## 40S ribosomal protein S27 (RpS27) in Drosophila melanogaster

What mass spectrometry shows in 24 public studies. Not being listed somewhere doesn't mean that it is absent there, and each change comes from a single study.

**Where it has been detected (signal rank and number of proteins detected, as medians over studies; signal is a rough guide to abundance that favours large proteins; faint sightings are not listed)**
* prepupa  no. 150 of 6900 (1 study)
* male accessory gland  no. 110 of 1500 (1 study)
* larva  no. 210 of 5100 (2 studies, 11 to 420)
* testis  no. 300 of 5700 (1 study)
* flight muscle  no. 210 of 2200 (1 study)
* embryo  no. 190 of 1600 (1 study)
* whole body  no. 340 of 3100 (3 studies, 190 to 410)
* female reproductive tract  no. 320 of 1700 (1 study)
* S2 cells  no. 300 of 1400 (1 study)
* head  no. 630 of 5300 (3 studies, 310 to 960)
* S2 cells (Drosophila melanogaster with Cricket paralysis virus)  no. 320 of 1400 (1 study)
* midgut  no. 460 of 1400 (3 studies, 320 to 800)
* S2R+ cells  no. 900 of 4200 (1 study)

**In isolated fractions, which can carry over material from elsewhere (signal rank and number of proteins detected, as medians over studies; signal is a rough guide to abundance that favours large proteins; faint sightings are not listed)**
* embryo, nucleus  no. 37 of 3600 (1 study)
* L2-4 cells, membranes  no. 57 of 3900 (1 study)
* L2-4 cells, soluble nuclear extract  no. 82 of 3800 (1 study)
* L2-4 cells, final pellet  no. 82 of 3300 (1 study)
* L2-4 cells, cytoplasm  no. 89 of 3300 (1 study)
* S2 cells, lipid droplets  no. 130 of 4100 (1 study)
* L2-4 cells, chromatin  no. 120 of 3400 (1 study)
* embryo, nuclear matrix  no. 73 of 1300 (1 study)
* Kc167 cells, nucleus  no. 250 of 3600 (1 study)

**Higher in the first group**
* indirect flight muscles of adult Drosophila melanogaster | salm knockdown vs wild type | 1.9x (n=2)
* Drosophila S2R+ cells | Fl(2)d knockdown vs lacZ control knockdown | 2.2x (n=4)

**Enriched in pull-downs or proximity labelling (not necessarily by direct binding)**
* anti-GFP pull-downs from 0-2 h Drosophila melanogaster embryos expressing cytoplasmic GFP | GFP-Aub pull-down vs GFP alone | 4.2x (n=4)
* anti-GFP pull-downs from 0-2 h Drosophila melanogaster embryos expressing cytoplasmic GFP | GFP-Aub pull-down in oskar mutant embryos vs GFP alone | 4.9x (n=4)
* NeutrAvidin pull-downs of biotinylated proteins from fat body of Drosophila melanogaster larvae 0 h after wing imaginal disc ablation | Golgi Mgat2-TurboID vs cytosolic V5-TurboID labeling | 2.4x (n=3)
* NeutrAvidin pull-downs of biotinylated proteins from fat body of Drosophila melanogaster larvae 0 h after wing imaginal disc ablation | ER BirA*G3-ER vs cytosolic V5-TurboID labeling | 2x (n=3)